# CASP3, Casparian strip membrane protein 3 in Arabidopsis thaliana

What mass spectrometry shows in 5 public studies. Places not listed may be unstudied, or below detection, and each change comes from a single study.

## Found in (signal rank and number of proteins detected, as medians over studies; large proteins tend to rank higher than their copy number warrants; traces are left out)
- root; rank 3100 of 7100 (4 studies, 2400 to 3300)

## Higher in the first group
- roots of 11-day-old Arabidopsis thaliana seedlings; 10 mM KNO3 vs 1 mM KNO3, in Col-0 wild type: 2-fold (n=4)

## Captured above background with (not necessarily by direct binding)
- streptavidin pull-downs from roots of Arabidopsis thaliana seedlings fed biotin; CASP1-TurboID vs plasma membrane TurboID (SYP122): 210-fold (n=3)